A0A3Q2HY39 Ig-like domain-containing protein in Equus caballus

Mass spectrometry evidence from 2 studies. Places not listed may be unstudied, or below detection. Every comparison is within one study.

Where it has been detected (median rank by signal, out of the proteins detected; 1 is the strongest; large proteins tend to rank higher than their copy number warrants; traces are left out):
• common digital extensor tendon  no. 1600 of 3800 (1 study)
• superficial digital flexor tendon  no. 2100 of 4600 (1 study)

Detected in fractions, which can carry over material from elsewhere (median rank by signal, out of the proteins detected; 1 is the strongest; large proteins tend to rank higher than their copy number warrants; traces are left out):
• blood plasma, depleted of abundant proteins  no. 180 of 930 (1 study)

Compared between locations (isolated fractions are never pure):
• deep digital flexor tendon vs common digital extensor tendon — Equus caballus — 1.9× lower (n=19)